## Akr1c12 – Aldo-keto reductase family 1, member C12 in Rattus norvegicus [Q5I0M4]

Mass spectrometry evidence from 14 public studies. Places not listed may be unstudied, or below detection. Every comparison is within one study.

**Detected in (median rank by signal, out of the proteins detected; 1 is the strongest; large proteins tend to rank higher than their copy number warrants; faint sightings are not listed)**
* urine [rank 230 of 1900 (1 study)]
* primary hepatocytes [rank 260 of 2200 (1 study)]
* liver [rank 460 of 3500 (8 studies, middle half 180 to 970)]
* INS-1 cells [rank 810 of 5000 (1 study)]
* NR8383 cells [rank 1100 of 6000 (1 study)]
* INS-1E cells [rank 4000 of 10000 (1 study)]

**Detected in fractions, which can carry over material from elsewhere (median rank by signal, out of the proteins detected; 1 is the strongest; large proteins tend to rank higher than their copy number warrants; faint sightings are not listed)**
* liver, microsomes [rank 960 of 5400 (1 study)]
* INS-1E cells, cytoplasm [rank 1700 of 6800 (1 study)]

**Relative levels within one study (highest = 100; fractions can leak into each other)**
* fractions of INS-1E cells: cytoplasm 100, whole 27, membranes 3, nucleus 2

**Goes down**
* pregnancy (day 18 of gestation) vs non-pregnant, in liver of adult female Wistar rats: 2.9x (n=7)

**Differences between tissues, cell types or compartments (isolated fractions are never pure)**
* brain vs liver, in Rattus norvegicus: quantified only in liver (n=3)
* cytoplasm vs total lysate, in Rattus norvegicus INS-1E cells: 2.7x higher (n=3)
* membrane fraction vs total lysate, in Rattus norvegicus INS-1E cells: 10x lower (n=3)
* nucleus vs total lysate, in Rattus norvegicus INS-1E cells: 18x lower (n=3)
* kidney vs liver, in Rattus norvegicus: quantified only in liver (n=3)
* testis vs liver, in Rattus norvegicus: quantified only in liver (n=3)